**CYP81F4 – Cytochrome P450 81F4 in Arabidopsis thaliana**

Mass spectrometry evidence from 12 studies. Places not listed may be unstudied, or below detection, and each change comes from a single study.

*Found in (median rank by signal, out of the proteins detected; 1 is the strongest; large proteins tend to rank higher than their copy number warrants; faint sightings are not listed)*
root | no. 780 of 6600 (5 studies, 170 to 1600)
seedling | no. 2800 of 5600 (2 studies, 2400 to 3100)

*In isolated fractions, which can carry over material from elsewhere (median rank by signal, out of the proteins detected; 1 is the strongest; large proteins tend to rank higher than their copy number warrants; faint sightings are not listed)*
root, plasma membrane | no. 430 of 4800 (1 study)

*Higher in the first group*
chromatin-enriched fraction of 5-day-old etiolated Arabidopsis thaliana al6 mutant seedling shoots; jasmonic acid vs control medium: quantified only in al6 JA (n=3)
roots of 21-day-old Arabidopsis thaliana Col-0 seedlings; 300 mM mannitol (24 h) vs control medium: 2.9× (n=3)
roots of 21-day-old Arabidopsis thaliana Col-0 seedlings; 150 mM NaCl (24 h) vs control medium: 2.7× (n=3)
8-day-old dark-grown seedlings of Arabidopsis thaliana; lon1-1 mutant vs wild type Col-0: 2.4× (n=3)
Arabidopsis thaliana Col-0 plants; carbon starvation vs control with carbon: 2.1× (n=4)

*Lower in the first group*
roots of Arabidopsis thaliana Col-0 seedlings; 300 mM mannitol vs control, 24 h: 1.6× (n=4)
Arabidopsis thaliana plants; carbon starvation vs control with carbon, in atg8 nine-gene mutant: quantified only in atg8 control (n=4)

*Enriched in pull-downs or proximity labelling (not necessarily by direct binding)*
anti-FLAG pull-downs from roots of Arabidopsis thaliana fei1fei2 seedlings; FLAG-tagged wild-type HSP70-1 pull-down vs untagged control: 2.5× (n=6)